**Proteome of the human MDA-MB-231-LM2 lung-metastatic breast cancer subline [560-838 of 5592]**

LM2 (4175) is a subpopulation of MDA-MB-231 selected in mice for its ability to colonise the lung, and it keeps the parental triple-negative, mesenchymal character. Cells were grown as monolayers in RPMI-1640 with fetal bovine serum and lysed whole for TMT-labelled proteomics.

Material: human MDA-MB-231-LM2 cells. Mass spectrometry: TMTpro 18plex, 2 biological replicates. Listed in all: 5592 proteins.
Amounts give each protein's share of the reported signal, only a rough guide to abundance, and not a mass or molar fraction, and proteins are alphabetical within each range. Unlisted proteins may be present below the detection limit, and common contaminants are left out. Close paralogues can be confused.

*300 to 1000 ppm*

| gene | description |
| --- | --- |
| ABCD3 | ATP-binding cassette sub-family D member 3 |
| ABCF1 | ATP-binding cassette sub-family F member 1 |
| ACADM | Medium-chain specific acyl-CoA dehydrogenase, mitochondrial |
| ACADVL | Very long-chain specific acyl-CoA dehydrogenase, mitochondrial |
| ACSL3 | Fatty acid CoA ligase Acsl3 |
| ACTR2 | Actin-related protein 2 |
| ADH5 | Alcohol dehydrogenase class-3 |
| ADK | Adenosine kinase |
| ADSS2 | Adenylosuccinate synthetase isozyme 2 |
| AGL | Glycogen debranching enzyme |
| AHNAK2 | Protein AHNAK2 |
| AIFM1 | Apoptosis-inducing factor 1, mitochondrial |
| AIMP1 | Aminoacyl tRNA synthase complex-interacting multifunctional protein 1 |
| AKAP12 | A-kinase anchor protein 12 |
| ANKFY1 | Rabankyrin-5 |
| ANKHD1 | Ankyrin repeat and KH domain-containing protein 1 |
| ANP32B | Acidic leucine-rich nuclear phosphoprotein 32 family member B |
| AP1G1 | AP-1 complex subunit gamma-1 |
| AP2B1 | AP-2 complex subunit beta |
| AP2M1 | AP-2 complex subunit mu |
| ARF4 | ADP-ribosylation factor 4 |
| ARHGAP29 | Rho GTPase-activating protein 29 |
| BCAP31 | B-cell receptor-associated protein 31 |
| BCCIP | BRCA2 and CDKN1A-interacting protein |
| BMS1 | Ribosome biogenesis protein BMS1 homolog |
| BRIX1 | Ribosome biogenesis protein BRX1 homolog |
| BTAF1 | TATA-binding protein-associated factor 172 |
| BZW2 | eIF5-mimic protein 1 |
| CAPZA1 | F-actin-capping protein subunit alpha-1 |
| CDC42BPB | Serine/threonine-protein kinase MRCK beta |
| CDC5L | Cell division cycle 5-like protein |
| CEBPZ | CCAAT/enhancer-binding protein zeta |
| CENPF | Centromere protein F |
| CEP170 | Centrosomal protein of 170 kDa |
| CHD4 | Chromodomain-helicase-DNA-binding protein 4 |
| CHERP | Calcium homeostasis endoplasmic reticulum protein |
| CLASP2 | CLIP-associating protein 2 |
| COPS2 | COP9 signalosome complex subunit 2 |
| CPT1A | Carnitine O-palmitoyltransferase 1, liver isoform |
| CS | Citrate synthase, mitochondrial |
| CSK | Tyrosine-protein kinase CSK |
| CSTF3 | Cleavage stimulation factor subunit 3 |
| CTSD | Cathepsin D |
| CUL2 | Cullin-2 |
| CUL3 | Cullin-3 |
| DCK | Deoxycytidine kinase |
| DDX17 | Probable ATP-dependent RNA helicase DDX17 |
| DDX50 | ATP-dependent RNA helicase DDX50 |
| DECR1 | 2,4-dienoyl-CoA reductase [(3E)-enoyl-CoA-producing], mitochondrial |
| DHX16 | Pre-mRNA-splicing factor ATP-dependent RNA helicase DHX16 |
| DIDO1 | Death-inducer obliterator 1 |
| DIMT1 | Dimethyladenosine transferase |
| DKC1 | H/ACA ribonucleoprotein complex subunit DKC1 |
| DLGAP5 | Disks large-associated protein 5 |
| DNAJA1 | DnaJ homolog subfamily A member 1 |
| DNAJB1 | DnaJ homolog subfamily B member 1 |
| DRG1 | Developmentally-regulated GTP-binding protein 1 |
| DTYMK | Thymidylate kinase |
| EBNA1BP2 | Probable rRNA-processing protein EBP2 |
| ECE1 | Endothelin-converting enzyme 1 |
| ECHS1 | Enoyl-CoA hydratase, mitochondrial |
| EED | Polycomb protein EED |
| EHD4 | EH domain-containing protein 4 |
| EIF2B1 | Translation initiation factor eIF2B subunit alpha |
| EIF2S2 | Eukaryotic translation initiation factor 2 subunit 2 |
| EIF3F | Eukaryotic translation initiation factor 3 subunit F |
| EIF3H | Eukaryotic translation initiation factor 3 subunit H |
| EIF4A1 | Eukaryotic initiation factor 4A-I |
| ELAC2 | Zinc phosphodiesterase ELAC protein 2 |
| ELP1 | Elongator complex protein 1 |
| EMC1 | ER membrane protein complex subunit 1 |
| EPHA2 | Ephrin type-A receptor 2 |
| ERO1A | ERO1-like protein alpha |
| ESF1 | ESF1 homolog |
| ETFB | Electron transfer flavoprotein subunit beta |
| EXOC4 | Exocyst complex component 4 |
| FAM120A | Constitutive coactivator of PPAR-gamma-like protein 1 |
| FARSB | Phenylalanine--tRNA ligase beta subunit |
| FERMT2 | Fermitin family homolog 2 |
| FLOT1 | Flotillin-1 |
| FRYL | Protein furry homolog-like |
| FSCN1 | Fascin |
| G3BP1 | Ras GTPase-activating protein-binding protein 1 |
| GAPVD1 | GTPase-activating protein and VPS9 domain-containing protein 1 |
| GET3 | ATPase GET3 |
| GFPT1 | Glutamine--fructose-6-phosphate aminotransferase [isomerizing] 1 |
| GLO1 | Lactoylglutathione lyase |
| GLOD4 | Glyoxalase domain-containing protein 4 |
| GOLGA4 | Golgin subfamily A member 4 |
| GOT1 | Aspartate aminotransferase, cytoplasmic |
| GPD2 | Glycerol-3-phosphate dehydrogenase, mitochondrial |
| GSPT1 | Eukaryotic peptide chain release factor GTP-binding subunit ERF3A |
| GSS | Glutathione synthetase |
| GTF3C4 | General transcription factor 3C polypeptide 4 |
| H1-0 | Histone H1.0 |
| HERC2 | E3 ubiquitin-protein ligase HERC2 |
| HEXB | Beta-hexosaminidase subunit beta |
| HK2 | Hexokinase-2 |
| HNRNPA1L2 | Heterogeneous nuclear ribonucleoprotein A1-like 2 |
| HNRNPA2B1 | Heterogeneous nuclear ribonucleoproteins A2/B1 |
| HNRNPF | Heterogeneous nuclear ribonucleoprotein F |
| HNRNPR | Heterogeneous nuclear ribonucleoprotein R |
| HNRNPUL1 | Heterogeneous nuclear ribonucleoprotein U-like protein 1 |
| HPCAL1 | Hippocalcin-like protein 1 |
| HSDL2 | Hydroxysteroid dehydrogenase-like protein 2 |
| INTS1 | Integrator complex subunit 1 |
| ITPA | Inosine triphosphate pyrophosphatase |
| KIF11 | Kinesin-like protein KIF11 |
| KIF4A | Chromosome-associated kinesin KIF4A |
| KIFBP | KIF-binding protein |
| LNPEP | Leucyl-cystinyl aminopeptidase |
| MAN2A1 | Alpha-mannosidase 2 |
| MAP2K3 | Dual specificity mitogen-activated protein kinase kinase 3 |
| MCM7 | DNA replication licensing factor MCM7 |
| MDH1 | Malate dehydrogenase, cytoplasmic |
| MON2 | Protein MON2 homolog |
| MRE11 | Double-strand break repair protein MRE11 |
| MSH2 | DNA mismatch repair protein Msh2 |
| MTA2 | Metastasis-associated protein MTA2 |
| MTHFD1L | Monofunctional C1-tetrahydrofolate synthase, mitochondrial |
| MTREX | Exosome RNA helicase MTR4 |
| MYH10 | Myosin-10 |
| MYL6 | Myosin light polypeptide 6 |
| MYO1B | Unconventional myosin-Ib |
| NAA50 | N-alpha-acetyltransferase 50 |
| NDUFS1 | NADH-ubiquinone oxidoreductase 75 kDa subunit, mitochondrial |
| NEMF | Ribosome quality control complex subunit NEMF |
| NHLRC2 | NHL repeat-containing protein 2 |
| NOC2L | Nucleolar complex protein 2 homolog |
| NOC3L | Nucleolar complex protein 3 homolog |
| NOP58 | Nucleolar protein 58 |
| NUDC | Nuclear migration protein nudC |
| NUP107 | Nuclear pore complex protein Nup107 |
| OAT | Ornithine aminotransferase, mitochondrial |
| OGA | Protein O-GlcNAcase |
| OXSR1 | Serine/threonine-protein kinase OSR1 |
| P4HA1 | Prolyl 4-hydroxylase subunit alpha-1 |
| PAICS | Bifunctional phosphoribosylaminoimidazole carboxylase/phosphoribosylaminoimidazole succinocarboxamide synthetase |
| PAK2 | Serine/threonine-protein kinase PAK 2 |
| PARK7 | Parkinson disease protein 7 |
| PBK | Lymphokine-activated killer T-cell-originated protein kinase |
| PBRM1 | Protein polybromo-1 |
| PC | Pyruvate carboxylase, mitochondrial |
| PDE12 | 2',5'-phosphodiesterase 12 |
| PDLIM5 | PDZ and LIM domain protein 5 |
| PFDN2 | Prefoldin subunit 2 |
| PFKM | ATP-dependent 6-phosphofructokinase, muscle type |
| PGD | 6-phosphogluconate dehydrogenase, decarboxylating |
| PHB1 | Prohibitin 1 |
| PICALM | Phosphatidylinositol-binding clathrin assembly protein |
| PLAA | Phospholipase A-2-activating protein |
| PLIN3 | Perilipin-3 |
| PLRG1 | Pleiotropic regulator 1 |
| PNPT1 | Polyribonucleotide nucleotidyltransferase 1, mitochondrial |
| POLD1 | DNA polymerase delta catalytic subunit |
| PPP2R1A | Serine/threonine-protein phosphatase 2A 65 kDa regulatory subunit A alpha isoform |
| PREP | Prolyl endopeptidase |
| PRKAR2A | cAMP-dependent protein kinase type II-alpha regulatory subunit |
| PRMT1 | Protein arginine N-methyltransferase 1 |
| PRMT5 | Protein arginine N-methyltransferase 5 |
| PSMA6 | Proteasome subunit alpha type-6 |
| PSMC1 | 26S proteasome regulatory subunit 4 |
| PSMD12 | 26S proteasome non-ATPase regulatory subunit 12 |
| PSMD4 | 26S proteasome non-ATPase regulatory subunit 4 |
| PSMD5 | 26S proteasome non-ATPase regulatory subunit 5 |
| PTGES3 | Prostaglandin E synthase 3 |
| PUM3 | Pumilio homolog 3 |
| RANBP1 | Ran-specific GTPase-activating protein |
| RAP1GDS1 | Rap1 GTPase-GDP dissociation stimulator 1 |
| RASA1 | Ras GTPase-activating protein 1 |
| RBM28 | RNA-binding protein 28 |
| RBMX | RNA-binding motif protein, X chromosome |
| RGS10 | Regulator of G-protein signaling 10 |
| RIC8A | Chaperone Ric-8A |
| RO60 | RNA-binding protein RO60 |
| RPAP3 | RNA polymerase II-associated protein 3 |
| RPL10 | Large ribosomal subunit protein uL16 |
| RPL13 | Large ribosomal subunit protein eL13 |
| RPL38 | Large ribosomal subunit protein eL38 |
| RPS10 | Small ribosomal subunit protein eS10 |
| RPS15A | Small ribosomal subunit protein uS8 |
| RPS23 | Small ribosomal subunit protein uS12 |
| RPS25 | Small ribosomal subunit protein eS25 |
| RPS5 | Small ribosomal subunit protein uS7 |
| RPS7 | Small ribosomal subunit protein eS7 |
| RRP1B | Ribosomal RNA processing protein 1 homolog B |
| SAMHD1 | Deoxynucleoside triphosphate triphosphohydrolase SAMHD1 |
| SAMM50 | Sorting and assembly machinery component 50 homolog |
| SCP2 | Sterol carrier protein 2 |
| SEC16A | Protein transport protein Sec16A |
| SEPTIN2 | Septin-2 |
| SERPINB1 | Leukocyte elastase inhibitor |
| SERPINB9 | Serpin B9 |
| SF1 | Splicing factor 1 |
| SF3A1 | Splicing factor 3A subunit 1 |
| SH3BP4 | SH3 domain-binding protein 4 |
| SH3KBP1 | SH3 domain-containing kinase-binding protein 1 |
| SIN3A | Paired amphipathic helix protein Sin3a |
| SKP1 | S-phase kinase-associated protein 1 |
| SLK | STE20-like serine/threonine-protein kinase |
| SMU1 | WD40 repeat-containing protein SMU1 |
| SNW1 | SNW domain-containing protein 1 |
| SNX1 | Sorting nexin-1 |
| SRP68 | Signal recognition particle subunit SRP68 |
| SRRM2 | Serine/arginine repetitive matrix protein 2 |
| SRSF1 | Serine/arginine-rich splicing factor 1 |
| SSB | Lupus La protein |
| ST13 | Hsc70-interacting protein |
| STAG2 | Cohesin subunit SA-2 |
| STAM | Signal transducing adapter molecule 1 |
| STAT1 | Signal transducer and activator of transcription 1-alpha/beta |
| STAT3 | Signal transducer and activator of transcription 3 |
| STRAP | Serine-threonine kinase receptor-associated protein |
| SYNCRIP | Heterogeneous nuclear ribonucleoprotein Q |
| TBCD | Tubulin-specific chaperone D |
| TBCE | Tubulin-specific chaperone E |
| TBL3 | Transducin beta-like protein 3 |
| THUMPD3 | tRNA (guanine(6)-N(2))-methyltransferase THUMP3 |
| TK1 | Thymidine kinase, cytosolic |
| TMPO | Lamina-associated polypeptide 2, isoform alpha |
| TNKS1BP1 | 182 kDa tankyrase-1-binding protein |
| TP53 | Cellular tumor antigen p53 |
| TPT1 | Translationally-controlled tumor protein |
| TRAP1 | Heat shock protein 75 kDa, mitochondrial |
| TSG101 | Tumor susceptibility gene 101 protein |
| TSR1 | Pre-rRNA-processing protein TSR1 homolog |
| TUBA1C | Tubulin alpha-1C chain |
| TXNDC5 | Thioredoxin domain-containing protein 5 |
| UAP1 | UDP-N-acetylhexosamine pyrophosphorylase |
| UBA2 | SUMO-activating enzyme subunit 2 |
| UBAP2L | Ubiquitin-associated protein 2-like |
| UBE2O | (E3-independent) E2 ubiquitin-conjugating enzyme |
| UBR5 | E3 ubiquitin-protein ligase UBR5 |
| URB2 | Unhealthy ribosome biogenesis protein 2 homolog |
| USO1 | General vesicular transport factor p115 |
| USP24 | Ubiquitin carboxyl-terminal hydrolase 24 |
| USP7 | Ubiquitin carboxyl-terminal hydrolase 7 |
| UTP14A | U3 small nucleolar RNA-associated protein 14 homolog A |
| UTP15 | U3 small nucleolar RNA-associated protein 15 homolog |
| VDAC3 | Non-selective voltage-gated ion channel VDAC3 |
| WDR75 | WD repeat-containing protein 75 |
| ZC3H15 | Zinc finger CCCH domain-containing protein 15 |
| ZNF638 | Zinc finger protein 638 |

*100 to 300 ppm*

| symbol | protein |
| --- | --- |
| CAB39 | Calcium-binding protein 39 |
| CAPG | Macrophage-capping protein |
| CAST | Calpastatin |
| CHAMP1 | Chromosome alignment-maintaining phosphoprotein 1 |
| CLIP1 | CAP-Gly domain-containing linker protein 1 |
| CPNE1 | Copine-1 |
| CPSF3 | Cleavage and polyadenylation specificity factor subunit 3 |
| CRNKL1 | Crooked neck-like protein 1 |
| DCAF1 | DDB1- and CUL4-associated factor 1 |
| DHX36 | ATP-dependent DNA/RNA helicase DHX36 |
| DRG2 | Developmentally-regulated GTP-binding protein 2 |
| EIF4B | Eukaryotic translation initiation factor 4B |
| FAM3C | Protein FAM3C |
| GNL2 | Nucleolar GTP-binding protein 2 |
| HSPA14 | Heat shock 70 kDa protein 14 |
| KYAT3 | Kynurenine--oxoglutarate transaminase 3 |
| MIF | Macrophage migration inhibitory factor |
| MRPS27 | Small ribosomal subunit protein mS27 |
| MYO9B | Unconventional myosin-IXb |
| NOL11 | Nucleolar protein 11 |
| NUP188 | Nucleoporin NUP188 |
| PARVA | Alpha-parvin |
| PDCD5 | Programmed cell death protein 5 |
| PDIA6 | Protein disulfide-isomerase A6 |
| PFKL | ATP-dependent 6-phosphofructokinase, liver type |
| PHF3 | PHD finger protein 3 |
| PITRM1 | Presequence protease, mitochondrial |
| PLOD2 | Procollagen-lysine,2-oxoglutarate 5-dioxygenase 2 |
| PRKCD | Protein kinase C delta type |
| PSME4 | Proteasome activator complex subunit 4 |
| RFC2 | Replication factor C subunit 2 |
| RPL13A | Large ribosomal subunit protein uL13 |
| RPL17 | Large ribosomal subunit protein uL22 |
| RPP30 | Ribonuclease P protein subunit p30 |
| RTCB | RNA-splicing ligase RtcB homolog |
| UMPS | Uridine 5'-monophosphate synthase |